TMC4 Voltage-gated chloride channel TMC4, Homo sapiens

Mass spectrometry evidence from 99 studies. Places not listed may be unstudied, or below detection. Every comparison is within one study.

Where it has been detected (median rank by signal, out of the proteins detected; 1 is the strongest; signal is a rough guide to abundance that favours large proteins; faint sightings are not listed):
* bronchoalveolar lavage fluid: #650 of 2000 (3 studies, 520 to 1800)
* MO3.13 cells: #700 of 2000 (1 study)
* nasal epithelium ALI culture: #1100 of 4300 (1 study)
* nasal epithelium ALI culture (Homo sapiens with Severe acute respiratory syndrome coronavirus 2): #1100 of 4300 (1 study)
* sputum: #770 of 1800 (2 studies, 450 to 1100)
* intestinal organoid monolayers (Homo sapiens with microbial community): #1500 of 6300 (1 study)
* bile duct: #1300 of 4600 (1 study)
* breast tumor: #1400 of 4400 (2 studies, 110 to 2600)
* NUGC-4 cells: #1200 of 2300 (1 study)
* bronchial epithelial cells: #1600 of 3700 (1 study)
* OE19 cells: #1700 of 3200 (1 study)
* jejunal enteroids: #2500 of 6700 (1 study)
* small airway: #1600 of 2600 (1 study)
* bone marrow plasma cells: #1700 of 2800 (1 study)
* intestine: #1700 of 2600 (1 study)
* craniopharyngioma: #2500 of 5300 (1 study)
* jejunal mucosa: #2800 of 6400 (1 study)
* exocrine pancreas parenchyma: #2700 of 5900 (1 study)
* colon mucosa: #2000 of 3300 (1 study)
* jejunal enterocytes: #2800 of 6200 (1 study)
* lung: #3400 of 8800 (1 study)
* patient-derived tumoroids: #3000 of 6600 (1 study)
* colon goblet cells: #3100 of 6800 (1 study)
* exocrine pancreas: #2900 of 5800 (2 studies, 2200 to 3600)
* Capan-2 cells: #2700 of 4900 (1 study)
* sperm: #2700 of 5000 (3 studies, 2700 to 3200)
* prostate cancer organoids: #3300 of 7100 (1 study)
* honeycomb cyst airway: #2300 of 3500 (1 study)
* pancreatic stroma: #3000 of 5300 (1 study)
* enteroids: #3300 of 6300 (1 study)
* pancreas: #3300 of 6300 (2 studies, 2800 to 3800)
* LNCaP cells: #3500 of 6600 (3 studies, 2900 to 3600)
* Calu-3 cells: #3700 of 7400 (2 studies, 3600 to 3900)
* HPAF-II cells: #3100 of 4900 (1 study)
* HT-29 cells: #4300 of 9100 (3 studies, 2200 to 5200)
* ovarian carcinoma: #3000 of 4400 (1 study)
* Calu-3 cells (Homo sapiens with Severe acute respiratory syndrome coronavirus 2): #3900 of 7500 (2 studies, 3700 to 4100)
* mammary xenograft tumor (Homo sapiens with Mus musculus): #4100 of 8300 (1 study)
* OV231 cells: #3900 of 7200 (1 study)
* liver metastasis: #3800 of 7000 (1 study)
* OV81.2 cells: #3900 of 7200 (1 study)
* SW1463 cells: #4300 of 8600 (1 study)
* ovarian tumor: #4000 of 7300 (3 studies, 3500 to 4800)
* urinary bladder: #3200 of 4600 (1 study)
* OVCAR-3 cells: #4500 of 8700 (2 studies, 4000 to 4900)
* colorectal adenoma: #3500 of 5200 (2 studies, 3400 to 3500)
* pancreatic islets: #3700 of 5800 (2 studies, 2600 to 4800)
* H441 cells: #4300 of 7700 (2 studies, 3900 to 4800)
* MCF-7 cells: #4400 of 7800 (7 studies, 3100 to 5700)
* 22Rv1 cells: #4200 of 7000 (2 studies, 3400 to 5000)
* LNCaP AI cells: #4100 of 6700 (1 study)
* intestinal epithelial cell monolayers: #3800 of 5500 (1 study)
* renal proximal tubular epithelial cells: #4200 of 6400 (1 study)
* KM12C cells: #4400 of 6800 (1 study)
* tumor: #4200 of 6200 (1 study)
* renal proximal tubular epithelial cells (Homo sapiens with BK polyomavirus): #4300 of 6400 (1 study)
* colon organoids: #4700 of 7500 (1 study)
* HCT116 cells: #5000 of 8300 (1 study)
* A673 cells: #4400 of 6300 (1 study)
* Caco-2 cells: #4800 of 7400 (1 study)
* Caco-2 cells (Homo sapiens with Severe acute respiratory syndrome coronavirus 2): #4900 of 7400 (1 study)
* pancreatic tumor: #5000 of 7600 (1 study)
* MCF7 and T47D cells: #4900 of 7400 (1 study)
* metastatic pancreatic ductal adenocarcinoma tumor: #4800 of 7000 (1 study)
* BT-20 cells: #5200 of 8100 (1 study)
* LS180 cells: #6200 of 11000 (1 study)
* LS1034 cells: #5400 of 7900 (1 study)
* colorectal tumor: #6200 of 10000 (1 study)
* TT cells: #5600 of 8100 (1 study)

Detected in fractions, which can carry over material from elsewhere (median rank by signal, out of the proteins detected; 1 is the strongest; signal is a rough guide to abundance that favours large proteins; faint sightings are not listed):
* bronchial epithelial cells, mucus: #280 of 4000 (1 study)
* nasal epithelial cells, mucus: #320 of 4000 (1 study)
* amniotic fluid, extracellular vesicles: #310 of 3400 (3 studies, 210 to 490)
* seminal plasma, extracellular vesicles: #170 of 720 (1 study)
* MCF10A cells, extracellular vesicles: #570 of 2100 (1 study)

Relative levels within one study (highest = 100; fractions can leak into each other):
* stomach cancer cell lines 100, large intestine cancer cell lines 81, prostate cancer cell lines 72, upper aerodigestive tract cancer cell lines 67, down to pleura cancer cell lines 7

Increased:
* human 22Rv1 prostate cancer cells vs human RWPE-1 benign prostate epithelial cells | 22Rv1 prostate cancer cells vs benign RWPE-1 cells, both in MEM | quantified only in 22Rv1 (n=3)
* human A431 epidermoid carcinoma cells | gefitinib (48 h) vs untreated, both with control siRNA | 1.9× (n=3)
* human A431 epidermoid carcinoma cells | gefitinib (48 h) vs untreated, both with BCL6 siRNA | 1.5× (n=3)
* amniotic fluid supernatant from human fetal pregnancies | myelomeningocele vs healthy fetuses | 2× (n=18)
* extracellular vesicles isolated from human amniotic fluid | term vs second trimester gestation | 3.5× (n=6)
* surgically resected breast tissue from patients with triple-negative breast cancer | triple-negative breast tumor vs matched adjacent non-tumor tissue | 1.6× (n=9)
* differentiated epithelial cells of human colon organoids grown in vitro vs stem cells of human colon organoids grown in vitro | differentiated cells vs stem cells | 1.8× (n=3)
* human DLD-1 colorectal cancer cells | WEHI-092 (10 µM, 6 h) vs DMSO | 2.5× (n=5)
* human DLD-1 colorectal adenocarcinoma cells | WEHI-092 (6 h) vs DMSO | 2.5× (n=5)
* human HCT116 cells with auxin-inducible degron-tagged UPF1 | auxin-induced UPF1 depletion (24 h) vs DMSO | 2.3× (n=4)
* human HT29 colorectal cancer cells | PHD2 and GSTP1 double knockout vs control | 2.5× (n=3)
* induced hepatocytes differentiated from human iPSCs in culture vs human induced pluripotent stem cells | induced hepatocytes vs iPSCs, both control | quantified only in iHep control (n=5)
* human induced pluripotent stem cells differentiated into keratinocytes in culture | day 17 of differentiation vs day 0 | 3.1× (n=5)
* human Ff-I01 iPSCs differentiated into hepatocyte-like cells in 2D culture | day 11 of differentiation vs day 0 iPSCs | 2.6× (n=3)
* human Ff-I01 iPSCs differentiated into hepatocyte-like cells in 2D culture | day 13 of differentiation vs day 0 iPSCs | 3.4× (n=3)
* human Ff-I01 iPSCs differentiated into hepatocyte-like cells in 2D culture | day 17 of differentiation vs day 0 iPSCs | 10× (n=2)
* human Ff-I01 iPSCs differentiated into hepatocyte-like cells in 2D culture | day 21 of differentiation vs day 0 iPSCs | 7.1× (n=3)
* human jejunal enteroids derived from adult stem cells | basal-out suspension culture vs Matrigel culture, both in differentiation medium for 6 days | 2.4× (n=4)
* human jejunal enteroids derived from adult stem cells | apical-out suspension culture vs Matrigel culture, both in differentiation medium for 6 days | 3.6× (n=4)
* human LNCaP prostate cancer cells vs human RWPE-1 benign prostate epithelial cells | LNCaP prostate cancer cells vs benign RWPE-1 cells, both in MEM | quantified only in LNCaP (n=3)
* human LNCaP cells grown in charcoal-stripped serum medium | 10 nM R1881 vs ethanol vehicle | 2.7× (n=3)
* human MCF7 breast cancer cells | long-term estrogen deprivation vs parental regular medium | 3.7× (n=3)
* human PC3 prostate cancer cells vs human RWPE-1 benign prostate epithelial cells | PC3 prostate cancer cells vs benign RWPE-1 cells, both in MEM | quantified only in PC3 (n=3)
* human SW1222 colorectal cancer cells | hypoxia vs normoxia, both at pH 6.4 | 3.2× (n=3)
* human SW1222 colorectal cancer cells | acidic pH 6.4 vs pH 7.4, both in hypoxia | 2.1× (n=3)

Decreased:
* laser-microdissected epithelial cells from human fallopian tube lesions and high-grade serous carcinoma | invasive carcinoma vs FOXJ1-negative epithelium | 2.1× (n=6)
* human HCC827 lung adenocarcinoma cells | gefitinib-resistant HCC827/GR vs parental HCC827 | quantified only in HCC827 parental (n=3)
* human induced pluripotent stem cells 201B7 vs human dermal fibroblasts HDF1388 in culture | iPSC 201B7 vs parental dermal fibroblasts | 110× (n=3)
* intestinal biopsies (ileum or colon) from newly diagnosed, treatment-naive patients and healthy controls | Crohn's disease vs healthy control | 2.8× (n=67)
* human induced pluripotent stem cells differentiated into keratinocytes in culture | passage 0 vs day 17 of differentiation | 1.7× (n=5)
* fresh-frozen tumour tissue from patients with liver or bile duct cancers | hepatocellular carcinoma vs intrahepatic cholangiocarcinoma on normal liver | 12× (n=6)
* early-stage non-small cell lung cancer tumours | squamous cell carcinoma vs adenocarcinoma | 1.7× (n=32)
* early-stage non-small cell lung cancer tumours | large cell neuroendocrine carcinoma vs adenocarcinoma | 1.7× (n=10)
* formalin-fixed paraffin-embedded pancreas tissue from people | pancreatoblastoma vs normal | 1.6× (n=9)

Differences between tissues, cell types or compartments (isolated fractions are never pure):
* Homo sapiens | islets vs exocrine tissue, non-pregnant | 1.5× lower (n=6)